Histone deacetylase 15 (HDA15), Arabidopsis thaliana

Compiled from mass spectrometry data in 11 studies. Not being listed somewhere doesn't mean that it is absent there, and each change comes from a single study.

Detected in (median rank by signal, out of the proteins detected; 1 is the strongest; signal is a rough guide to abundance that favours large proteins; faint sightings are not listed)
- mature pollen; #1900 of 3700 (1 study)
- root; #3900 of 6600 (3 studies, 2500 to 5300)
- seed; #4900 of 7800 (1 study)

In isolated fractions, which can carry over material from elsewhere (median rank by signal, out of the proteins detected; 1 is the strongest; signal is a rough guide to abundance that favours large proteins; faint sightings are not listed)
- leaf nuclei, nuclear extract; #420 of 1600 (1 study)

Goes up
- whole Arabidopsis thaliana plants; var1-1 mutant vs wild type, under cold stress at 12 °C: 2.3× (n=3)

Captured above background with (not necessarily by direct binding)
- anti-GFP immunoprecipitates from nuclei of inflorescence meristems of Arabidopsis thaliana 35S:AP1-GR ap1 cal plants; FUL-GFP pull-down vs control anti-GFP IP without FUL-GFP: quantified only in IM FUL-GFP IP (n=2)
- anti-FLAG immunoprecipitates from crosslinked nuclei of Arabidopsis thaliana seedlings; VRN1-FLAG line #24 IP vs IP in wild type without the transgene: 8.1× (n=2)
- anti-FLAG immunoprecipitates from crosslinked nuclei of Arabidopsis thaliana seedlings; VRN1-FLAG line #37 IP vs IP in wild type without the transgene: 16× (n=2)
- biotin-labelled streptavidin pull-downs from transgenic Arabidopsis thaliana seedlings expressing nuclear TurboID-YFP; histone H2B-TurboID pull-down vs nuclear TurboID-YFP control: 5.9× (n=3)
- GFP-trap pull-downs from nuclei of Arabidopsis thaliana shoot tissue; CHR4 pull-down vs YFP alone: 3.7× (n=3)